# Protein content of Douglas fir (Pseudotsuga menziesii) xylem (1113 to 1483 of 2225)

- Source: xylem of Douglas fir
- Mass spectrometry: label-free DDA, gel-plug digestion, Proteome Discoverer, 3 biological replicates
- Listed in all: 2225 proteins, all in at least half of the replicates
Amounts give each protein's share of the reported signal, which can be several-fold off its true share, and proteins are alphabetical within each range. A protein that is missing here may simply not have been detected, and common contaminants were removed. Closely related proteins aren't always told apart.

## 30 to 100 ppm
Id	Name
PSME_00000131-RA	ATP-dependent Clp protease ATP-binding subunit clpA homolog CD4B, chloroplastic
PSME_00000155-RA	probable leucine-rich repeat receptor-like protein kinase At1g35710
PSME_00000400-RA	60S ribosomal protein L21-1
PSME_00001141-RA	cystatin-1 isoform X1
PSME_00001167-RA	LOW QUALITY PROTEIN: 3-isopropylmalate dehydratase large subunit-like
PSME_00001168-RA	3-isopropylmalate dehydratase large subunit
PSME_00001425-RA	short-chain dehydrogenase/reductase family protein
PSME_00001575-RA	Defensin MtDef4.4
PSME_00001805-RA	mitochondrial acidic protein MAM33-like
PSME_00001915-RA	thiol protease aleurain-like
PSME_00001918-RA	serine/threonine-protein phosphatase 2A 65 kDa regulatory subunit A beta isoform
PSME_00002089-RA	heat shock protein 83-like
PSME_00002109-RA	ribose-phosphate pyrophosphokinase 4 isoform X1
PSME_00002213-RA	NEDD8-conjugating enzyme Ubc12-like isoform X1
PSME_00002215-RA	clathrin light chain 2
PSME_00002333-RA	probable carboxylesterase 15
PSME_00002468-RA	ubiquitin domain-containing protein DSK2a-like
PSME_00002525-RA	aldehyde dehydrogenase family 2 member B7, mitochondrial-like
PSME_00002667-RA	FCH domain only protein 1-like
PSME_00003134-RA	WD-40 repeat-containing protein MSI4-like
PSME_00003195-RA	photosystem II 44 kDa protein (chloroplast)
PSME_00003877-RA	sucrose synthase 2
PSME_00003908-RA	1,2-dihydroxy-3-keto-5-methylthiopentene dioxygenase 2
PSME_00004028-RA	NAD(P)-binding rossmann-fold protein
PSME_00004104-RA	GTP-binding protein YPTM2
PSME_00004227-RA	ferredoxin-dependent glutamate synthase, chloroplastic
PSME_00004339-RA	11-beta-hydroxysteroid dehydrogenase 1B
PSME_00004437-RA	aminopeptidase M1
PSME_00004511-RA	KH domain-containing protein At4g18375-like isoform X2
PSME_00004737-RA	prohibitin-1, mitochondrial
PSME_00004839-RA	V-type proton ATPase subunit C
PSME_00005303-RA	heat shock protein 90-1
PSME_00005541-RA	14-3-3-like protein D
PSME_00005757-RA	3-ketoacyl-CoA reductase 1 isoform 1
PSME_00005834-RA	translocase of chloroplast 34, chloroplastic
PSME_00006455-RA	65-kDa microtubule-associated protein 1
PSME_00006470-RA	methylthioribose-1-phosphate isomerase
PSME_00006766-RA	acyl-coenzyme A thioesterase 9, mitochondrial
PSME_00007175-RA	14-3-3-like protein GF14 iota
PSME_00007411-RA	14 kDa zinc-binding protein
PSME_00007509-RA	phosphoglycerate mutase-like protein 1
PSME_00007528-RA	universal stress protein A-like protein
PSME_00007531-RA	translationally-controlled tumor protein homolog
PSME_00007659-RA	ER membrane protein complex subunit 7 homolog isoform X2
PSME_00007880-RA	phosphoribulokinase, chloroplastic
PSME_00008063-RA	coatomer subunit beta-1
PSME_00008159-RA	dolichyl-diphosphooligosaccharide--protein glycosyltransferase subunit 2, partial
PSME_00008307-RA	BAG family molecular chaperone regulator 4 isoform X1
PSME_00008322-RA	probable pectinesterase/pectinesterase inhibitor 51
PSME_00009207-RA	endoplasmic reticulum-Golgi intermediate compartment protein 3
PSME_00009529-RA	general transcriptional corepressor ssn6 isoform X1
PSME_00009614-RA	lysosomal beta glucosidase-like
PSME_00009697-RA	RNA-binding protein 8A
PSME_00010081-RA	tropinone reductase homolog
PSME_00010101-RA	obg-like ATPase 1-like
PSME_00010223-RA	tetraketide alpha-pyrone reductase 2-like
PSME_00010812-RA	endoplasmin homolog
PSME_00010968-RA	T-complex protein 1 subunit gamma
PSME_00010995-RA	putative 3,4-dihydroxy-2-butanone kinase isoform X1
PSME_00011165-RA	not_annotated
PSME_00011213-RA	probable beta-D-xylosidase 2
PSME_00011426-RA	SUN domain-containing protein 3 isoform X1
PSME_00012047-RA	dicarboxylate transporter 1, chloroplastic-like
PSME_00012232-RA	SH3 domain-containing protein isoform 3
PSME_00013038-RA	66 kDa stress protein isoform X1
PSME_00013135-RA	U1 small nuclear ribonucleoprotein A-like
PSME_00013828-RA	beta-adaptin-like protein C
PSME_00014005-RA	RNA-binding family protein
PSME_00014113-RA	WD-40 repeat-containing protein MSI1
PSME_00014205-RA	branched-chain amino acid aminotransferase, putative
PSME_00014507-RA	ATP-dependent zinc metalloprotease FTSH 2, chloroplastic
PSME_00014592-RA	cytochrome P450 77A3
PSME_00014711-RA	cytochrome b-c1 complex subunit 7-2-like, partial
PSME_00014860-RA	gamma-glutamyltranspeptidase 3 isoform X2
PSME_00015004-RA	
PSME_00015027-RA	phosphoglucan phosphatase DSP4, amyloplastic
PSME_00015568-RA	4-coumarate--CoA ligase 2
PSME_00015624-RA	probable inactive receptor kinase At5g58300
PSME_00015702-RA	probable trans-2-enoyl-CoA reductase, mitochondrial
PSME_00016131-RA	probable rhamnose biosynthetic enzyme 1
PSME_00016217-RA	putative nuclear matrix constituent protein 1-like protein isoform X2
PSME_00016521-RA	electron transporter, putative
PSME_00016649-RA	LOW QUALITY PROTEIN: CO(2)-response secreted protease
PSME_00016773-RA	transcription initiation factor IIB
PSME_00016794-RA	T-complex protein 1 subunit alpha
PSME_00017072-RA	proteasome subunit alpha type, putative
PSME_00017075-RA	cysteine-rich receptor-like protein kinase 2 isoform X1
PSME_00017172-RA	probable aldo-keto reductase 1 isoform X3
PSME_00017412-RA	26S proteasome non-ATPase regulatory subunit 9 isoform X1
PSME_00017414-RA	peroxidase 41-like
PSME_00017503-RA	eukaryotic translation initiation factor 4E-1-like
PSME_00017519-RA	importin-5
PSME_00017753-RA	glycerophosphodiester phosphodiesterase GDPDL3 isoform X1
PSME_00018456-RA	T-complex protein 1 subunit beta
PSME_00018592-RA	FRIGIDA-like protein 3
PSME_00019029-RA	phosphoribosylaminoimidazole carboxylase, chloroplastic
PSME_00019161-RA	aspartic proteinase Asp1
PSME_00019890-RA	alcohol dehydrogenase, putative
PSME_00019907-RA	LOW QUALITY PROTEIN: probable nucleoredoxin 1
PSME_00019978-RA	glutathione S-transferase U17-like
PSME_00020438-RA	aquaporin PIP1-3-like
PSME_00020498-RA	phospho-2-dehydro-3-deoxyheptonate aldolase 1, chloroplastic-like
PSME_00020553-RA	phenazine biosynthesis-like domain-containing protein 2 isoform X2
PSME_00020768-RA	calcium-binding and coiled-coil domain-containing protein 1 isoform X2
PSME_00022275-RA	2-oxoglutarate (2OG) and Fe(II)-dependent oxygenase superfamily protei
PSME_00022451-RA	adenosylhomocysteinase
PSME_00022726-RA	bifunctional aspartate aminotransferase and glutamate/aspartate-prephenate aminotransferase-like
PSME_00023315-RA	copper chaperone for superoxide dismutase, chloroplastic
PSME_00024109-RA	ADP,ATP carrier protein 1, mitochondrial-like
PSME_00024470-RA	ubiquitin domain-containing protein DSK2a-like
PSME_00025257-RA	purple acid phosphatase superfamily protein
PSME_00025367-RA	succinate dehydrogenase subunit 5, mitochondrial
PSME_00025493-RA	TBC1 domain family member 13-like
PSME_00025634-RA	DNA ligase 1
PSME_00025702-RA	acetyl-CoA acetyltransferase, cytosolic 1
PSME_00025958-RA	sucrose-phosphatase 2-like
PSME_00026039-RA	ATP-citrate synthase alpha chain protein 2
PSME_00027244-RA	small heat shock protein, chloroplastic
PSME_00027789-RA	syntaxin-132
PSME_00027907-RA	elongation factor P-like
PSME_00028178-RA	retinol dehydrogenase 12-like
PSME_00028689-RA	TIP41-like protein isoform X1
PSME_00029052-RA	hydroxymethylglutaryl-CoA lyase, mitochondrial-like isoform X1
PSME_00029276-RA	cysteine proteinase RD19a-like
PSME_00029389-RA	probable aldo-keto reductase 2 isoform X2
PSME_00030126-RA	universal stress protein A-like protein isoform X1
PSME_00030199-RA	
PSME_00030720-RA	Chain A family protein
PSME_00031168-RA	T-complex protein 1 subunit epsilon-like
PSME_00031388-RA	probable prolyl 4-hydroxylase 3
PSME_00031660-RA	subtilisin-like protease SBT3.5
PSME_00032958-RA	nucleosome assembly protein 1
PSME_00033350-RA	Proteasome inhibitor-related
PSME_00033403-RA	grpE protein homolog, mitochondrial isoform X1
PSME_00033571-RA	glutamate--glyoxylate aminotransferase 1
PSME_00033648-RA	small nuclear ribonucleoprotein E isoform X1
PSME_00034024-RA	thiamine biosynthetic bifunctional enzyme TH1, chloroplastic isoform X2
PSME_00034246-RA	phosphoglucan phosphatase LSF1, chloroplastic
PSME_00034437-RA	uracil phosphoribosyltransferase
PSME_00034752-RA	protein phosphatase methylesterase 1 isoform X2
PSME_00034789-RA	
PSME_00036883-RA	photosystem I P700 apoprotein A1 (chloroplast)
PSME_00037049-RA	DEAD-box ATP-dependent RNA helicase 37-like
PSME_00037360-RA	60S ribosomal protein L10a-1-like
PSME_00037376-RA	glucan endo-1,3-beta-glucosidase-like
PSME_00037876-RA	cell wall integrity protein scw1
PSME_00037977-RA	heat shock 22 kDa protein, mitochondrial isoform X1
PSME_00038222-RA	serine/threonine-protein phosphatase 5, partial
PSME_00038362-RA	glyceraldehyde-3-phosphate dehydrogenase GAPCP2, chloroplastic
PSME_00039428-RA	DEAD-box ATP-dependent RNA helicase 53
PSME_00039516-RA	primary amine oxidase
PSME_00039780-RA	1-aminocyclopropane-1-carboxylate oxidase 5-like
PSME_00039876-RA	early nodulin-like protein 2
PSME_00040542-RA	ras-related protein RABA1f
PSME_00040697-RA	LOW QUALITY PROTEIN: probable phosphomutase PMU1
PSME_00040714-RA	
PSME_00040927-RA	CAMP-regulated phosphoprotein 19-related protein isoform 1
PSME_00040978-RA	UDP-glycosyltransferase 74F1-like
PSME_00041249-RA	not_annotated
PSME_00041329-RA	oxidoreductase
PSME_00041793-RA	mannose-1-phosphate guanylyltransferase 1
PSME_00042189-RA	ras-related protein RABH1e-like
PSME_00042204-RA	ubiquitin-conjugating enzyme E2 4
PSME_00042207-RA	uncharacterized acetyltransferase At3g50280
PSME_00042705-RA	Flavonol synthase
PSME_00042741-RA	RAB GTPase B1C isoform 1
PSME_00043205-RA	piriformospora indica-insensitive protein 2
PSME_00043627-RA	hypersensitive-induced response protein 4
PSME_00043997-RA	ADP,ATP carrier protein 2, chloroplastic
PSME_00044511-RA	UBP1-associated protein 2C
PSME_00045033-RA	tubulin alpha-3 chain-like
PSME_00045070-RA	GDSL esterase/lipase At4g01130
PSME_00045437-RA	tubulin alpha-3 chain
PSME_00045787-RA	mitochondrial carnitine/acylcarnitine carrier-like protein
PSME_00045933-RA	urease accessory protein G isoform X1
PSME_00046196-RA	ADP,ATP carrier protein 2, chloroplastic
PSME_00046838-RA	cell division control protein 48 homolog D
PSME_00047906-RA	ferredoxin--NADP reductase, putative
PSME_00048225-RA	non-specific lipid-transfer protein-like
PSME_00048322-RA	histone deacetylase complex subunit SAP18
PSME_00048577-RA	Xyloglucan endotransglucosylase/hydrolase protein A precursor, putative
PSME_00049036-RA	probable methyltransferase PMT3
PSME_00049304-RA	probable leucine-rich repeat receptor-like protein kinase At1g35710
PSME_00049527-RA	eukaryotic initiation factor 4A-14
PSME_00050308-RA	thioredoxin F-type, chloroplastic-like
PSME_00050431-RA	leucoanthocyanidin dioxygenase
PSME_00052443-RA	allene oxide synthase
PSME_00052480-RA	scopoletin glucosyltransferase
PSME_00052690-RA	galacturonosyltransferase 8
PSME_00052836-RA	aspartic proteinase nepenthesin-1-like
PSME_00053272-RA	DNA-binding family protein
PSME_00053443-RA	2-Cys peroxiredoxin BAS1, chloroplastic
PSME_00053489-RA	Uncharacterized protein isoform 2
PSME_00053539-RA	17.6 kDa class I heat shock protein 2-like
PSME_00054019-RA	probable cinnamyl alcohol dehydrogenase 1
PSME_00055015-RA	6-phosphogluconate dehydrogenase, decarboxylating 1, chloroplastic-like isoform X3
PSME_00055141-RA	heat shock 22 kDa protein, mitochondrial isoform X1
PSME_00055770-RA	leucine-rich repeat extensin-like protein 4
PSME_00056352-RA	probable prefoldin subunit 2
PSME_00056689-RA	eukaryotic translation initiation factor 3 subunit G

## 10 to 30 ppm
Gene or accession	Protein name
PSME_00000044-RA	protein argonaute 1-like isoform X1
PSME_00000102-RA	psbP domain-containing protein 1, chloroplastic isoform X1
PSME_00000168-RA	villin-3
PSME_00000241-RA	translation initiation factor eIF-2B subunit beta isoform X2
PSME_00000474-RA	mitotic checkpoint protein BUB3.1
PSME_00000558-RA	protein arginine N-methyltransferase 1.5
PSME_00000653-RA	catalytic, putative
PSME_00001016-RA	protein argonaute 10
PSME_00001565-RA	probable phospholipid hydroperoxide glutathione peroxidase
PSME_00001649-RA	vesicle-fusing ATPase-like isoform X1
PSME_00002410-RA	4-hydroxy-3-methylbut-2-enyl diphosphate reductase, chloroplastic-like
PSME_00002423-RA	ribosome-recycling factor, chloroplastic isoform X1
PSME_00003185-RA	WPP domain-interacting protein 2
PSME_00003604-RA	asparagine--tRNA ligase, cytoplasmic 1 isoform X2
PSME_00003660-RA	tubulin beta chain
PSME_00003831-RA	formin-1 isoform X1
PSME_00003876-RA	spermidine synthase 1
PSME_00004073-RA	Trypsin family protein
PSME_00004165-RA	eukaryotic translation initiation factor 4G-like
PSME_00004877-RA	GDSL esterase/lipase 2-like
PSME_00004957-RA	protein disulfide isomerase-like 1-5
PSME_00005016-RA	pyruvate dehydrogenase (acetyl-transferring) kinase, mitochondrial
PSME_00005055-RA	17.1 kDa class II heat shock protein
PSME_00005300-RA	carbamoyl-phosphate synthase large chain, chloroplastic-like
PSME_00005563-RA	vacuolar protein sorting-associated protein 4B
PSME_00005603-RA	Asparagine synthetase 3 isoform 3
PSME_00005887-RA	laccase-12
PSME_00006079-RA	CBS domain-containing protein CBSX3, mitochondrial-like
PSME_00006284-RA	E3 ubiquitin-protein ligase UPL1-like
PSME_00006322-RA	imidazole glycerol phosphate synthase hisHF, chloroplastic isoform X1
PSME_00006539-RA	ran-binding protein 10 isoform X1
PSME_00006609-RA	heterogeneous nuclear ribonucleoprotein 1
PSME_00006623-RA	cell division control protein 48 homolog D
PSME_00006679-RA	alcohol dehydrogenase class-3-like
PSME_00006693-RA	putative transferase CAF17 homolog, mitochondrial isoform X1
PSME_00006788-RA	expansin-A8-like
PSME_00007283-RA	Cullin-associated and neddylation dissociated
PSME_00007365-RA	Coatomer subunit delta
PSME_00007725-RA	cell division cycle protein 48 homolog
PSME_00007815-RA	30S ribosomal protein 2, chloroplastic
PSME_00007847-RA	AP-2 complex subunit alpha-1
PSME_00007931-RA	LOW QUALITY PROTEIN: presequence protease 1, chloroplastic/mitochondrial-like, partial
PSME_00007932-RA	presequence protease 1, chloroplastic/mitochondrial
PSME_00007961-RA	anther-specific proline-rich protein APG-like
PSME_00007963-RA	glycerate dehydrogenase isoform X1
PSME_00008439-RA	protein SLOW GREEN 1, chloroplastic
PSME_00008482-RA	3-oxoacyl-synthase III
PSME_00008912-RA	nicotinamidase 2
PSME_00009208-RA	serine--tRNA ligase isoform X2
PSME_00009567-RA	dynamin-related protein 3A
PSME_00009588-RA	acyl-CoA-binding domain-containing protein 4-like isoform X2
PSME_00011536-RA	26S proteasome non-ATPase regulatory subunit 7 homolog A
PSME_00011543-RA	uninformative
PSME_00011674-RA	haloacid dehalogenase-like hydrolase
PSME_00012513-RA	glutamate decarboxylase 1
PSME_00012693-RA	putative proline--tRNA ligase C19C7.06
PSME_00012872-RA	Copper ion binding isoform 1
PSME_00013615-RA	Endoplasmic reticulum vesicle transporter protein isoform 1
PSME_00013867-RA	nucleosome assembly protein family
PSME_00014992-RA	NAD(P)-binding Rossmann-fold superfamily protein isoform 2, partial
PSME_00015088-RA	poly(rC)-binding protein 1 isoform X1
PSME_00015718-RA	3-isopropylmalate dehydrogenase 2, chloroplastic
PSME_00015897-RA	60S ribosomal protein L23
PSME_00016661-RA	EXORDIUM like 2
PSME_00016793-RA	T-complex protein 1 subunit alpha
PSME_00017628-RA	H/ACA ribonucleoprotein complex subunit 2-like protein
PSME_00017878-RA	KH domain-containing protein At5g56140 isoform X1
PSME_00018077-RA	ER membrane protein complex subunit 8/9 homolog
PSME_00018188-RA	pyruvate dehydrogenase (acetyl-transferring) kinase, mitochondrial
PSME_00018305-RA	probable nucleoredoxin 1
PSME_00018393-RA	
PSME_00018420-RA	pentatricopeptide repeat-containing protein At1g26460, mitochondrial
PSME_00019311-RA	nicotinate phosphoribosyltransferase isoform X2
PSME_00019312-RA	PI-PLC X domain-containing protein At5g67130
PSME_00019374-RA	vacuolar protein sorting-associated protein VTA1 homolog
PSME_00019615-RA	DNA polymerase alpha subunit B
PSME_00020125-RA	uricase-2
PSME_00020277-RA	ATP synthase subunit O, mitochondrial-like
PSME_00020382-RA	outer envelope pore protein 16, chloroplastic
PSME_00020924-RA	probable cytosolic iron-sulfur protein assembly protein CIAO1 homolog isoform X2
PSME_00020934-RA	hydroxyacylglutathione hydrolase cytoplasmic
PSME_00021323-RA	probable fructokinase-1
PSME_00021528-RA	cytochrome b5
PSME_00022292-RA	pyruvate decarboxylase 1-like
PSME_00022496-RA	alcohol dehydrogenase-like
PSME_00022612-RA	dolichyl-diphosphooligosaccharide--protein glycosyltransferase subunit 1A
PSME_00022661-RA	ATP-dependent Clp protease proteolytic subunit 6, chloroplastic
PSME_00022751-RA	60S acidic ribosomal protein P2-like
PSME_00023406-RA	protein STRICTOSIDINE SYNTHASE-LIKE 6
PSME_00023822-RA	serine/threonine-protein kinase SAPK1 isoform X2
PSME_00023998-RA	zinc ion-binding protein, putative
PSME_00024379-RA	GEM-like protein 5
PSME_00025010-RA	leucine--tRNA ligase, cytoplasmic
PSME_00025197-RA	protein notum homolog
PSME_00025749-RA	proliferation-associated protein 2G4 isoform X1
PSME_00025838-RA	proliferating cell nuclear antigen
PSME_00025971-RA	methionine aminopeptidase 1A
PSME_00026047-RA	disease resistance response protein 206
PSME_00026233-RA	1,4-dihydroxy-2-naphthoyl-CoA thioesterase 1-like
PSME_00026375-RA	protein disulfide oxidoreductase, putative
PSME_00026624-RA	Stearoy-ACP desaturase
PSME_00026925-RA	ubiquitin-conjugating enzyme E2 36-like
PSME_00026992-RA	TPR repeat protein
PSME_00028107-RA	UDP-glucose 6-dehydrogenase 4
PSME_00028527-RA	lysosomal Pro-X carboxypeptidase isoform X1
PSME_00029245-RA	zeaxanthin epoxidase, chloroplastic-like isoform X1
PSME_00029654-RA	Calcium-dependent phosphotriesterase superfamily protein
PSME_00029857-RA	acid phosphatase 1-like
PSME_00030823-RA	peptide-N4-(N-acetyl-beta-glucosaminyl)asparagine amidase A-like isoform X3
PSME_00031053-RA	polyadenylate-binding protein RBP45 isoform X1
PSME_00031808-RA	Uncharacterized protein isoform 1
PSME_00032160-RA	rab proteins geranylgeranyltransferase component A 2 isoform X1
PSME_00032161-RA	rab proteins geranylgeranyltransferase component A 1 isoform X2
PSME_00032339-RA	LOW QUALITY PROTEIN: lysine-specific histone demethylase 1 homolog 3
PSME_00032483-RA	phosphoglycolate phosphatase 1B, chloroplastic-like
PSME_00032525-RA	probable histone-arginine methyltransferase 1.3
PSME_00032578-RA	cinnamoyl-CoA reductase 1-like
PSME_00032843-RA	hexokinase-1-like
PSME_00032965-RA	protease Do-like 7 isoform X2
PSME_00034311-RA	glucan endo-1,3-beta-glucosidase 11-like isoform X1
PSME_00034707-RA	isovaleryl-CoA dehydrogenase, mitochondrial
PSME_00034768-RA	alanine--tRNA ligase
PSME_00034983-RA	probable protein kinase At2g41970
PSME_00035325-RA	subtilisin-like protease
PSME_00035477-RA	2-methylene-furan-3-one reductase-like
PSME_00035569-RA	peroxisomal membrane protein PEX14-like isoform X3
PSME_00035642-RA	sucrose nonfermenting 4-like protein isoform X2
PSME_00036022-RA	ras-related protein RABA2a
PSME_00036543-RA	leucine-rich repeat receptor-like protein kinase TDR isoform X1
PSME_00036597-RA	ATP-dependent Clp protease ATP-binding subunit clpA homolog CD4B, chloroplastic
PSME_00036911-RA	protein EXORDIUM-like 2
PSME_00037059-RA	coproporphyrinogen-III oxidase 1, chloroplastic
PSME_00037112-RA	fructose-bisphosphate aldolase class-II protein
PSME_00037484-RA	KH domain-containing protein At4g18375-like
PSME_00037495-RA	VHS domain-containing protein At3g16270 isoform X1
PSME_00038031-RA	proliferating cell nuclear antigen
PSME_00038428-RA	chloride conductance regulatory protein ICln
PSME_00038759-RA	asparagine--tRNA ligase, cytoplasmic 1-like
PSME_00038973-RA	arogenate dehydratase/prephenate dehydratase 6, chloroplastic-like
PSME_00039114-RA	
PSME_00040139-RA	SEC12-like protein 1
PSME_00041041-RA	clavaminate synthase-like protein At3g21360
PSME_00041230-RA	beta-xylosidase/alpha-L-arabinofuranosidase 2
PSME_00041607-RA	Uncharacterized protein TCM_039969
PSME_00041868-RA	LIM domain-containing protein WLIM2b isoform X1
PSME_00042227-RA	cytochrome c1-2, heme protein, mitochondrial
PSME_00042388-RA	mitochondrial uncoupling protein 1-like
PSME_00042744-RA	photosystem I reaction center subunit XI, chloroplastic
PSME_00043094-RA	galactose oxidase-like
PSME_00043465-RA	glucose-6-phosphate 1-dehydrogenase, chloroplastic-like isoform X2
PSME_00043924-RA	NAP1-related protein 2-like isoform X2
PSME_00044312-RA	beta-adaptin-like protein A
PSME_00044839-RA	benzyl alcohol O-benzoyltransferase
PSME_00044855-RA	GDSL esterase/lipase At1g09390
PSME_00045450-RA	Ferredoxin-related
PSME_00046118-RA	LOW QUALITY PROTEIN: poly(rC)-binding protein 4
PSME_00046317-RA	Uncharacterized protein isoform 1
PSME_00047454-RA	peroxidase A2-like
PSME_00047468-RA	probable nucleoredoxin 1
PSME_00048085-RA	acetylglutamate kinase, chloroplastic isoform X3
PSME_00048339-RA	small heat shock protein
PSME_00048815-RA	DNA-directed RNA polymerases II, IV and V subunit 3
PSME_00049880-RA	nuclear pore complex protein NUP93A
PSME_00050341-RA	photosystem I reaction center subunit VI, chloroplastic
PSME_00052033-RA	non-specific phospholipase C4 isoform X1
PSME_00052811-RA	not_annotated
PSME_00052990-RA	mitochondrial import receptor subunit TOM20-like
PSME_00054097-RA	3-oxo-Delta(4,5)-steroid 5-beta-reductase-like
PSME_00054504-RA	Heterodimeric geranylgeranyl pyrophosphate synthase small subunit
PSME_00055567-RA	ruvB-like 2
PSME_00055970-RA	beta-amylase 1, chloroplastic